Title: Serum metabolites in human multisystem trauma patients versus healthy volunteers

Serum from adults with multisystem traumatic injuries, sampled within 72 hours of admission, was compared with serum from healthy volunteers. Both sets were profiled by untargeted GC-TOF mass spectrometry covering primary metabolites. Major trauma triggers a catabolic stress response that shifts glucose and amino acid handling, and the patients had also received clinical treatment before sampling.

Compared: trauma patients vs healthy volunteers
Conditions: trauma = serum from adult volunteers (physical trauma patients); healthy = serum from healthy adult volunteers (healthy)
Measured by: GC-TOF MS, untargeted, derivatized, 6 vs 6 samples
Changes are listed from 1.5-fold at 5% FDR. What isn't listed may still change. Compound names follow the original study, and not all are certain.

Of 132 compounds compared, 9 were higher and 12 lower in “trauma” than in “healthy”.

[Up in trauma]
Mannose: 5.1x, 6/6 agree; 2-Hydroxybutyric acid: 3.5x, 6/6 agree; Gluconic acid lactone: 3.1x, 6/6 agree; Hexuronic acid: 3x, 6/6 agree; Palmitoleic acid: 2.7x, 6/6 agree; Ribose: 2.5x, 6/6 agree; Maltose: 2.3x, 6/6 agree; UDP-glucuronic acid: 2.3x, 6/6 agree; Xylitol: 1.6x, 6/6 agree.

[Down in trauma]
Hippuric acid: 3.5x, 6/6 agree; Taurine: 3.2x, 6/6 agree; Squalene: 2.6x, 6/6 agree; Aminomalonic acid: 2.3x, 5/6 agree; Aspartic acid: 2.3x, 6/6 agree; Proline: 2.2x, 6/6 agree; Levoglucosan: 2.1x, 6/6 agree; Serine: 1.9x, 6/6 agree; Glyceric acid: 1.8x, 6/6 agree; Ribonic acid: 1.7x, 6/6 agree; Alanine: 1.7x, 5/6 agree; Glycine: 1.7x, 5/6 agree.

Several sugars and sugar acids, led by mannose, are higher in the patients, while a group of amino acids (serine, glycine, alanine, proline and aspartic acid) and taurine are lower, consistent with post-injury catabolism. Lower hippuric acid and levoglucosan most likely reflect altered diet or fasting in hospital. Because the patients were under treatment, some differences may stem from their care rather than from the injury itself.